Title: Saccharomyces cerevisiae RQT4 (RQC trigger complex subunit RQT4)

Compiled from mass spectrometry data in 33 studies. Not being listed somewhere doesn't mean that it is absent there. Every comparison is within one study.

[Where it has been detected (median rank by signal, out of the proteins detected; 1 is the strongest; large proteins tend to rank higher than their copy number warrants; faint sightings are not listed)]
cultured cells: no. 2100 of 3900 (19 studies, middle half 1500 to 2400)

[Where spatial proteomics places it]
cytosol: yeast cells
nucleus (UniProt gives cytoplasm and cytosol): yeast cells

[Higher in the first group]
wild-type Saccharomyces cerevisiae cells grown in SCD medium; tunicamycin (4 h) vs untreated, in rpn4 deletion cells: 2.6-fold (n=4)
Saccharomyces cerevisiae cells; Hsf1 depletion with Msn2/Msn4 deletion vs wild type, at 42 °C for 60 min: 2.1-fold (n=3)
whole-cell homogenate of Saccharomyces cerevisiae (strain SSY122) cells grown in SCD medium; 8 mM DTT (2 h) vs untreated: 1.6-fold (n=3)

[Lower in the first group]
wild-type Saccharomyces cerevisiae cells grown in SCD medium; rpn4 deletion vs wild type, both untreated: 1.9-fold (n=4)
Saccharomyces cerevisiae anchor-away strain cells; 42 °C for 30 min vs 25 °C, Hsf1-depleted Msn2/4-deleted cells: 2.2-fold (n=3)
Saccharomyces cerevisiae anchor-away strain cells; Hsf1 depletion with Msn2/Msn4 deletion vs control strain, at 42 °C for 30 min: 1.8-fold (n=3)
clarified lysate of Saccharomyces cerevisiae BY4742 cells from log-phase culture; desiccated and rehydrated soluble fraction vs total lysate: 2.2-fold (n=3)
Saccharomyces cerevisiae cells; ethanol vs glucose as carbon source, wild type: quantified only in WT glucose (n=4)
whole cells of Saccharomyces cerevisiae strain BY4741; oleate vs glucose as carbon source: 1.6-fold (n=4)

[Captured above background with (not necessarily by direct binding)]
anti-HA pull-downs from Saccharomyces cerevisiae cell lysates; HA-PUB1 WT pull-down vs background control pull-down: 4.6-fold (n=5)
pull-downs with DNA baits from soluble protein extracts of wild-type Saccharomyces cerevisiae cells; telomeric DNA bait vs control DNA bait pull-down: 86-fold (n=4)
pull-downs with DNA baits from soluble protein extracts of telomerase-negative (tlc1) Saccharomyces cerevisiae cells at senescence; telomeric DNA bait vs control DNA bait pull-down: 14-fold (n=4)
anti-GFP pull-downs from Saccharomyces cerevisiae cells expressing GFP, induced with galactose for 5 h; GFP-Mrp17 pull-down vs GFP alone: quantified only in GFP-Mrp17 (n=4)
streptavidin pull-downs of desthiobiotin-labeled proteins from Saccharomyces cerevisiae cells; DestniID-Odc1 proximity labeling vs empty-vector control: quantified only in DestniID-Odc1 (n=3)

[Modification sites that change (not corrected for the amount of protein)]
S240 phosphorylation (P36119): Saccharomyces cerevisiae wild-type cells grown in synthetic dextrose complete medium; nitrogen starvation vs exponential growth, wild type: 1.6-fold lower (n=6)
S426 phosphorylation (P36119): Saccharomyces cerevisiae BY4741 cells; starvation vs exponential growth: 6.7-fold lower (n=2)
S457 phosphorylation (P36119): Saccharomyces cerevisiae cells grown in SD medium; 8 days of starvation vs exponential growth, both untreated: quantified only in exponential untreated (n=3)
S457 phosphorylation (P36119): Saccharomyces cerevisiae cells grown in SD medium; heat shock vs exponential growth, both untreated: 1.8-fold higher (n=3)
S457 phosphorylation (P36119): Saccharomyces cerevisiae BY4741 cells; starvation vs exponential growth: 5.1-fold higher (n=2)